**Glycine max GDP-mannose 4,6-dehydratase (LOC100777692)**

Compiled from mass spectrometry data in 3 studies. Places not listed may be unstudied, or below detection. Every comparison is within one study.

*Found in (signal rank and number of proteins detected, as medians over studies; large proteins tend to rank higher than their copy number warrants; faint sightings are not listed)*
• root: no. 620 of 5500 (1 study)
• radicle: no. 1100 of 3100 (1 study)
• leaf: no. 2200 of 7200 (1 study)

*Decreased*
• radicles of germinating soybean seeds; 50 mM CaCl2 vs water: 2.5x (n=3)